## Haloferax volcanii phosphoribosylglycinamide formyltransferase / phosphoribosylaminoimidazolecarboxamide formyltransferase (purNH) [HVO_1085]

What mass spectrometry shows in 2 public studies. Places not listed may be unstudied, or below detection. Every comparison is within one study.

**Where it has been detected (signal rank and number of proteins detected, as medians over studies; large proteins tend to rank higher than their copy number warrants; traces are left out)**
* cultured cells; no. 720 of 2200 (1 study)

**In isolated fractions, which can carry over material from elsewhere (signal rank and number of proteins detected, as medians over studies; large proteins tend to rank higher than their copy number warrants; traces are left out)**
* cultured cells, soluble fraction; no. 170 of 2200 (1 study)
* cultured cells, membranes; no. 330 of 2200 (1 study)